# Zea mays ZEAMMB73_Zm00001d048158 – 40S ribosomal protein S3a [A0A1D6PI62]

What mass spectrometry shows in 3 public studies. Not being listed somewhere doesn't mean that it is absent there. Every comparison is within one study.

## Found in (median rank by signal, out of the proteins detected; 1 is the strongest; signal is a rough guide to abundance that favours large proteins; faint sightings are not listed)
* root (Zea mays with Herbaspirillum seropedicae); rank 200 of 1000 (1 study)
* leaf; rank 550 of 1700 (1 study)
* embryo; rank 610 of 1700 (1 study)